# Polar lipids of human abdominal subcutaneous white adipose tissue

Abdominal white adipose tissue was collected from healthy adult women during elective surgery. Lipids were extracted with a three-phase liquid system that separates neutral lipids, which go into a hexane layer, from polar lipids, which go into an acetonitrile layer. This page covers the acetonitrile layer, which was analysed by reversed-phase LC-MS/MS in positive ion mode.

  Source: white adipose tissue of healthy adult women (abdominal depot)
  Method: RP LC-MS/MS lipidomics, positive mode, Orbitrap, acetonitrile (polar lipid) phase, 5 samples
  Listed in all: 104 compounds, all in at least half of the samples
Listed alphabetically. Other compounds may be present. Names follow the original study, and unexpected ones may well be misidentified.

  LPC 16:0
  LPC 16:1
  LPC 18:0
  LPC 18:1
  LPC 18:2
  LPC 20:3
  LPC 20:4
  LPE 18:0
  LPE 18:1
  LPE 18:2
  LPE 20:4
  PC 16:1_20:4
  PC 17:0_18:1
  PC 18:0_22:6
  PC 18:1_20:4
  PC 18:1_20:5
  PC 28:0
  PC 29:0
  PC 30:0
  PC 30:1
  PC 31:0
  PC 31:1
  PC 31:2
  PC 32:0
  PC 32:1
  PC 32:2
  PC 32:3
  PC 32:5
  PC 33:0
  PC 33:1
  PC 33:2
  PC 33:4
  PC 34:0
  PC 34:1
  PC 34:2
  PC 34:3
  PC 34:4
  PC 35:2
  PC 35:3
  PC 35:4
  PC 35:5
  PC 36:1
  PC 36:2
  PC 36:3
  PC 36:4
  PC 36:5
  PC 38:2
  PC 38:3
  PC 38:4
  PC 38:5
  PE 16:0_16:1
  PE 16:0_18:1
  PE 16:0_18:2
  PE 16:0_20:4
  PI 16:0_20:4
  PI 18:0_20:4
  PI 18:1_18:1
  PI 18:1_20:4
  PS 16:0_16:1
  PS 16:0_18:1
  PS 16:0_18:2
  PS 16:0_22:6
  PS 18:0_18:1
  PS 18:0_18:2
  PS 18:0_20:3
  PS 18:0_20:4
  PS 18:0_22:4
  PS 18:0_22:5
  PS 18:0_22:6
  PS 18:1_18:1
  PS 18:1_18:2
  SM 30:1;O2
  SM 31:1;O2
  SM 32:0;O2
  SM 32:1;O2
  SM 33:1;O2
  SM 34:0;O2
  SM 34:1;O2
  SM 34:2;O2
  SM 34:4;O2
  SM 35:1;O2
  SM 35:4;O2
  SM 36:1;O2
  SM 36:2;O2
  SM 36:3;O2
  SM 36:4;O2
  SM 38:1;O2
  SM 38:2;O2
  SM 38:4;O2
  SM 39:1;O2
  SM 40:1;O2
  SM 40:2;O2
  SM 40:4;O2
  SM 41:1;O2
  SM 41:2;O2
  SM 42:1;O2
  SM 42:3;O2
  SM 42:4;O2
  SM 44:4;O2
  SPB 18:0;O2
  SPB 18:1;O2
  SPB 20:0;O2
  SPH 15:0;O2
  SPH 20:1;O2

This fraction consists mostly of membrane phospholipids: phosphatidylcholines, phosphatidylserines, sphingomyelins and lysophospholipids, along with a few sphingoid bases. Triacylglycerols, the main lipid of adipocytes, are not among these identifications because they separate into the neutral phase.